Cd300ld3 CMRF35-like molecule 3, Mus musculus

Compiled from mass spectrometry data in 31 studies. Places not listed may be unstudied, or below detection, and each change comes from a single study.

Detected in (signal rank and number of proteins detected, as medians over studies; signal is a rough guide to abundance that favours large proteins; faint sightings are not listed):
  urine; rank 250 of 500 (4 studies, 100 to 350)
  peritoneal mast cells; rank 1600 of 4700 (1 study)
  peritoneal macrophages; rank 2000 of 6800 (1 study)
  gonadal white adipocytes; rank 2700 of 7600 (1 study)
  bone marrow-derived macrophages; rank 2500 of 6200 (8 studies, middle half 2100 to 2900)
  subcutaneous white adipose tissue; rank 3100 of 6100 (3 studies, 3000 to 3400)
  splenic red pulp macrophages; rank 3600 of 6400 (1 study)
  cultured microglia; rank 4100 of 7000 (1 study)
  spleen; rank 5100 of 7600 (2 studies, 4600 to 5700)
  colon; rank 5800 of 8800 (1 study)

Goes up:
  Compound 27 Elovl1 inhibitor (5 days) vs vehicle — cytoplasmic fraction of bone marrow cells from INR leukemic mice co-cultured with bone marrow endothelial cells — 3× (n=3)
  Compound 27 Elovl1 inhibitor (7 days) vs vehicle — membrane fraction of bone marrow cells from INR leukemic mice co-cultured with bone marrow endothelial cells — 1.7× (n=3)
  liver-specific Uox knockout vs control — kidney of mice with hepatocyte-specific Uox deletion and control mice — quantified only in Uox cko (n=6)
  bleomycin-induced fibrosis at day 28 vs healthy day 0 — lung tissue of mice — 2.2× (n=4)
  IgE and IL-33 vs untreated — cultured primary mouse mast cells — 1.6× (n=4)
  IL-4 (48 h) vs untreated — mouse RAW264.7 macrophage cell line — 2.7× (n=3, technical repeats)
  Pkp2 conditional knockout vs control — right ventricle of mice — 2.5× (n=5)
  imiquimod with vehicle gel vs vehicle gel only — back skin of adult mice — 2.4× (n=6)

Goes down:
  LPS plus dexamethasone vs LPS alone (24 h) — bone marrow-derived macrophages differentiated in vitro with M-CSF from C57BL/6J mice — 2.7× (n=4)
  Spg11 knockout vs wild type, both after LPS priming and intracellular LPS — 20,000×g organelle pellet of bone marrow-derived macrophages from mice — 1.6× (n=4)
  Kdm5b knockout pool vs wild type — immortalized adult-derived mouse microglial (IMG) cells — 1.5× (n=3)
  Kdm5b knockout pool vs wild type, both with 50 mM ethanol for 24 h — immortalized adult-derived mouse microglial (IMG) cells — 1.7× (n=3)
  24 h 2D culture of primary hepatocytes vs whole liver — primary hepatocytes isolated from liver of adult male C57BL/6NTac mice and 2D-cultured vs liver of adult male C57BL/6NTac mice — quantified only in Liver (n=8)
  proximal tubule megalin deletion vs Cre-negative control, before cardiac arrest and CPR — 24 h urine collections from adult LRP2(fl/fl);apoE-Cre mice — 4.2× (n=2)